# SRSF10 (RRM domain-containing protein) in Gallus gallus

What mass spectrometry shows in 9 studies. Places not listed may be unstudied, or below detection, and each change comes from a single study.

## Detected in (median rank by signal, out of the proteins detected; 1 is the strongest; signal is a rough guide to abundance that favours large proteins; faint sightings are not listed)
- chondrogenic micromass culture [no. 1100 of 5900 (1 study)]
- bursa of Fabricius (Gallus gallus with Reticuloendotheliosis virus) [no. 1700 of 5600 (1 study)]
- DT40 cells [no. 1800 of 5100 (2 studies, 1300 to 2200)]
- brain [no. 2000 of 6300 (1 study)]
- midbrain [no. 2100 of 5800 (1 study)]
- liver [no. 2200 of 5300 (1 study)]

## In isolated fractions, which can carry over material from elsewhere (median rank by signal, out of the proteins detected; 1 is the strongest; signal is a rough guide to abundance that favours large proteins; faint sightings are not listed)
- DT40 cells, chromatin [no. 140 of 4200 (1 study)]

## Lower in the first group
- chondrogenic micromass cultures from chicken embryonic limb bud chondroprogenitor cells; day 15 vs day 1 of chondrogenic culture: 2.2-fold (n=3)
- chondrogenic micromass cultures from chicken embryonic limb bud chondroprogenitor cells; day 6 vs day 1 of chondrogenic culture: 2.5-fold (n=3)

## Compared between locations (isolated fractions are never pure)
- Gallus gallus embryo cells; migrasomes (collagen) vs cell body: 2.2-fold lower (n=3)
- Gallus gallus embryo cells; migrasomes (trypsin) vs cell body: 2-fold lower (n=2)

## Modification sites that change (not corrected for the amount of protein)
- S256+S259 phosphorylation (Q5ZMR4): chicken embryos (blastoderm); cold storage at 16 °C for 1 day vs fresh: 1.4-fold higher (n=3)